## swsn-4 SWI/SNF chromatin remodeling complex core catalytic subunit swsn-4 in Caenorhabditis elegans

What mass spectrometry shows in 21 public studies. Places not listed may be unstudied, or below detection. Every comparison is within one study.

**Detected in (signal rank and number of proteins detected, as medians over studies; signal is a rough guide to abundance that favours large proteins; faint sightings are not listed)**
• young adult | no. 1600 of 5200 (2 studies, 830 to 2500)
• whole organism | no. 1800 of 4100 (6 studies, 720 to 2400)
• whole animal | no. 2100 of 5000 (3 studies, 1600 to 2300)
• larva | no. 1800 of 3300 (1 study)
• dauer larva | no. 1900 of 3100 (1 study)
• L4 larva | no. 2700 of 6000 (1 study)
• whole body | no. 3100 of 5100 (5 studies, 2200 to 3300)

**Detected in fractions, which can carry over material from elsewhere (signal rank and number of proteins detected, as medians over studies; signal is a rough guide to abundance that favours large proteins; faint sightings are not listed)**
• whole-animal lysate, insoluble fraction | no. 610 of 2700 (1 study)
• whole-animal lysate, soluble fraction | no. 960 of 4000 (1 study)

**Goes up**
• day 6 vs day 0, wild type — insoluble protein aggregates from Caenorhabditis elegans — 3.7-fold (n=3)
• ufd-3 mutant vs wild type — whole Caenorhabditis elegans worms — 2-fold (n=3)

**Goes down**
• vhl-1(ok161) mutant vs wild type — young adult Caenorhabditis elegans worms — 1.8-fold (n=3)

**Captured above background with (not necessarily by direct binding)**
• DAF-16::TurboID pull-down vs control line pull-down, wild-type background — streptavidin pull-downs of biotinylated proteins from whole Caenorhabditis elegans animals — 140-fold (n=3)
• DAF-16::TurboID pull-down in daf-2(e1370) vs control line pull-down — streptavidin pull-downs of biotinylated proteins from whole Caenorhabditis elegans animals — 560-fold (n=3)
• UNC-45-miniTurbo proximity labelling vs UNC-45-FLAG negative control — streptavidin pull-downs from young adult Caenorhabditis elegans with transgenes expressed in body wall muscle — quantified only in UNC-45 miniTurbo (n=5)